**Rattus norvegicus Ankmy2 Ankyrin repeat and MYND domain containing 2**

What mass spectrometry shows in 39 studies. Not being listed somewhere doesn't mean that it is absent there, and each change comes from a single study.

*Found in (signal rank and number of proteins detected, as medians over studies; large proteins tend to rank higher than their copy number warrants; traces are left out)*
- cortical neurons | #1500 of 4700 (1 study)
- neurointermediate lobe of pituitary | #2000 of 7400 (2 studies, 1900 to 2000)
- cerebellar white matter | #1600 of 4900 (1 study)
- medial prefrontal cortex | #1700 of 4500 (1 study)
- cerebellum molecular layer | #2000 of 5100 (1 study)
- cultured neuronal cells | #2400 of 6300 (1 study)
- left atrium | #2300 of 5600 (1 study)
- cardiomyocytes | #2300 of 5500 (1 study)
- right atrium | #2400 of 5700 (1 study)
- left ventricle | #2400 of 5400 (1 study)
- R28 cells | #2100 of 4200 (1 study)
- heart | #2600 of 6400 (3 studies, 2500 to 3200)
- right ventricle | #2400 of 5300 (1 study)
- spinal cord | #2700 of 6700 (2 studies, 1800 to 3600)
- hippocampus | #2400 of 5200 (6 studies, 1500 to 3000)
- medial amygdala | #2200 of 4500 (1 study)
- neocortex | #1900 of 3300 (1 study)
- nucleus accumbens | #2600 of 5900 (2 studies, 1700 to 3500)
- frontal cortex | #2600 of 5800 (2 studies, 2300 to 2900)
- primitive heart tube | #2900 of 7100 (1 study)
- brain | #2200 of 3900 (3 studies, 2200 to 2300)
- heart left ventricle | #2100 of 3300 (2 studies, 2000 to 2300)
- heart primordium | #3200 of 7200 (1 study)
- PC12 cells | #2300 of 3600 (1 study)
- RCS cells | #2300 of 3400 (1 study)
- thymus | #2700 of 3800 (1 study)
- bone marrow mesenchymal stromal cells | #4000 of 7300 (1 study)
- glomerulus | #3900 of 6200 (1 study)
- NR8383 cells | #3800 of 6000 (1 study)
- kidney tubules | #3800 of 5900 (1 study)
- kidney | #4600 of 7600 (2 studies, 4200 to 5000)
- INS-1E cells | #6200 of 10000 (1 study)

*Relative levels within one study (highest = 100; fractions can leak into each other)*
- tumor cell spheroids 100, microvascular fragment spheroids 51, angiotumoroids 50
- fractions of INS-1E cells: cytoplasm 100, whole 34, membranes 15, nucleus 5

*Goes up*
- 7-day myotubes vs undifferentiated myoblasts [membrane-enriched fraction of rat L6 myoblast cell line differentiated into myotubes]: 1.4x (n=3)

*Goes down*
- angiotumoroid (tumor cells plus microvascular fragments) vs tumor cell spheroid [angiotumoroids of primary rat breast tumor cells co-cultured with adipose-derived microvascular fragments in low-attachment culture vs spheroids of primary rat breast tumor cells grown in low-attachment culture]: 2x (n=4)

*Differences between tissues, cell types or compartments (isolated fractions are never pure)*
- cytoplasm vs total lysate [Rattus norvegicus INS-1E cells]: 2.1x higher (n=3)